**Drosophila melanogaster Dmel\CG31267 Peptidase S1 domain-containing protein**

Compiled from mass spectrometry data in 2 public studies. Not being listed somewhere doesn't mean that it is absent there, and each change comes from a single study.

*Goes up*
• whole third instar Drosophila melanogaster larvae | heterozygous dilp1 mutation vs mtDNA mutator alone | 3× (n=4)

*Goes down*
• dissected guts of adult male Drosophila melanogaster | P. entomophila infection (6 h) vs uninfected | 2.2× (n=5)
• dissected guts of adult male Drosophila melanogaster | P. entomophila infection (16 h) vs uninfected | 3.7× (n=5)
• dissected guts of adult female Drosophila melanogaster | P. entomophila infection (16 h) vs uninfected | 3.6× (n=5)